## Tb927.10.10880 ATP-binding cassette sub-family F member 1, putative, Trypanosoma brucei

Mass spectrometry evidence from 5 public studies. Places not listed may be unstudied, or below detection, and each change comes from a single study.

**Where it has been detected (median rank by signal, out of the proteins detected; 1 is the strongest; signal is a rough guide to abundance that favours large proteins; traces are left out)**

bloodstream form | #680 of 3900 (1 study)
cultured cells | #930 of 3700 (4 studies, 510 to 1000)

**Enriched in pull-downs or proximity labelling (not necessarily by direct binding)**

streptavidin pull-downs from Trypanosoma brucei bloodstream forms | CARP3-BirA* proximity labelling vs control | 2.5-fold (n=3)